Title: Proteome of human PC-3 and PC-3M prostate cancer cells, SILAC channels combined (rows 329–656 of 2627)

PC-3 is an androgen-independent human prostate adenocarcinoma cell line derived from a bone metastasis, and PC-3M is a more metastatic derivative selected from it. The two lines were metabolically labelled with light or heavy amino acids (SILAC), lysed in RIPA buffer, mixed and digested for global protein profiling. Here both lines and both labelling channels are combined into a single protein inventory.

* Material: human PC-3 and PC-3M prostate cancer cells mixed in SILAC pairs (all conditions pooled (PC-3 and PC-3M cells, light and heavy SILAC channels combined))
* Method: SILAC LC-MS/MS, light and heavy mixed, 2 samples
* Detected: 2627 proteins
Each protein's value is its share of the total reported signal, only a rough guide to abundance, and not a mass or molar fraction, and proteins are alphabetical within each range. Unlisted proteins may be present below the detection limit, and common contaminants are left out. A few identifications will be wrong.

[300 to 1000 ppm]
* ABCF1
* ACACA
* ACAT1
* ACTR2
* ACTR3
* ADK
* AIFM1
* ALDH18A1
* AP2B1
* ARCN1
* ARPC2
* ATIC
* C1QBP
* CAPZA1
* CAPZB
* CBR1
* CDK1
* COPB2
* CPNE3
* CSDE1
* CTPS1
* DBN1
* DIAPH1
* DLD
* EEF1B2
* EFTUD2
* EHD1
* EIF3C/EIF3CL
* EIF3G
* EIF4A3
* EIF4H
* EIF5
* EIF5A/EIF5AL1
* EIF5B
* ELAVL1
* ESYT1
* ETF1
* FARSB
* FBL
* GARS1
* GART
* GCN1
* GFPT1
* GNAI2
* HADHB
* HDAC1
* HDGF
* HDLBP
* HNRNPDL
* HNRNPH3
* HUWE1
* IPO7
* KTN1
* LONP1
* MAP1B
* MAT2A
* NACA
* NAMPT
* NDRG1
* NOP2
* NOP56
* NOP58
* OLA1
* PEBP1
* PEPD
* PHGDH
* PPP2R1A
* PRDX3
* PRDX4
* PRMT5
* PSMA4
* PSMA5
* PSMB4
* PSMC1
* PSMC2
* PSMC3
* PSMC5
* PSMD1
* PSMD11
* PSMD3
* RAC1
* RAP1B/RAP1BL
* RARS1
* RBBP4
* RCC1
* RCC2
* RNH1
* RPL21
* RPL26
* RPL28
* RPL29
* RPL35A
* RPL36A
* RPS12
* RPS15A
* RPS19
* RPS23
* RPS25
* RPS28
* RPS5
* RTN4
* RUVBL1
* SAR1A
* SDHA
* SEPTIN2
* SEPTIN7
* SERBP1
* SHMT2
* SLC25A6
* SRSF1
* SSB
* SSRP1
* SUB1
* SUMO2/SUMO4/SUMO3
* SUPT16H
* TALDO1
* TECR
* TGM2
* TIMM44
* TMED10
* TMPO
* UBE2M
* UBE2N/UBE2NL
* UBE2V1
* UGDH
* USP14
* VARS1
* WARS1
* YWHAB

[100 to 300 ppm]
* ACO2
* ACSL3
* ACSS2
* ADH5
* ALDH9A1
* ALYREF
* ANP32B
* ANXA3
* ARPC1B
* ARPC4
* ASPH
* ATAD3B
* BCCIP
* BSG
* BUB3
* BZW1
* CACYBP
* CAMK2G
* CAPRIN1
* CARM1
* CAT
* CBX3
* CCDC47
* CHORDC1
* CKAP4
* COPG1
* CTSD
* CTTN
* CUL2
* CYCS
* DDOST
* DDX1
* DDX17
* DECR1
* DLAT
* DLST
* DNAJA1
* DNAJC9
* DNM2
* DSTN
* DYNC1I2
* EIF3D
* EIF3H
* EIF3L
* EIF4G2
* EIF6
* EPHA2
* ETFB
* FARSA
* FERMT2
* FKBP3
* FTSJ3
* FXR1
* G3BP1
* GDI1
* GLO1
* GMPS
* GSPT1
* GSR
* H1-0
* H2AZ2/H2AZ1
* HK2
* HNRNPUL2
* HP1BP3
* HPRT1
* HSD17B10
* HSD17B4
* IARS2
* IMMT
* ISG15
* ITGB1
* KIF5B
* KPNA2
* LASP1
* LCP1
* LGALS3
* LMAN1
* LTA4H
* LUC7L2
* LYAR
* MACROH2A1
* MCM2
* MCM3
* MCM7
* MLEC
* MT-CO2
* MTAP
* MTDH
* MYADM
* MYBBP1A
* MYDGF
* MYO1B
* NAA15
* NAP1L4
* NAT10
* NCEH1
* NQO1
* NSF
* NSFL1C
* NSUN2
* NUP155
* OGDH
* OPA1
* PABPC4
* PDHB
* PDLIM1
* PDLIM5
* PFKL
* PFKM
* PGM1
* PLIN3
* PNP
* PPIF
* PPP2CA/PPP2CB
* PRKAR1A
* PRPS1/PRPS1L1
* PSAT1
* PSMA3
* PSMB3
* PSMB6
* PSMC6
* PSMD12
* PUF60
* PXN
* QARS1
* RAB11B/RAB11A
* RAB14
* RABGGTA
* RAD23B
* RANBP2
* RANGAP1
* RBM14
* RBM39
* RDX
* RER1
* RPL31
* RPL34
* RPL36
* RPL37A
* RPLP2
* RPS10
* RPS17
* RPS21
* RPS26/RPS26P11
* RRBP1
* RTCB
* RUVBL2
* SAFB
* SEC13
* SEC23A
* SEC23B
* SEPTIN11
* SERPINB5
* SERPINB6
* SET/SETSIP
* SF3A1
* SF3B1
* SF3B2
* SH3BGRL3
* SLC3A2
* SMARCA5
* SNRNP40
* SNRNP70
* SNRPA
* SNRPD1
* SNRPD3
* SOD1
* SORD
* SPAG9
* SRP72
* SRRM2
* SRSF6
* SRSF7
* SSBP1
* SSR4
* TBL3
* TES
* THRAP3
* TMED9
* TNPO1
* TOMM70
* TOP2A
* TPT1
* TRIM25
* TRIM4
* TUBA4A
* TUBAL3
* TWF1
* TWF2
* U2AF1/U2AF1L4
* UPF1
* UQCRC1
* VAT1
* VDAC3
* VPS26A
* VPS35
* WDR77
* XPO1
* YARS1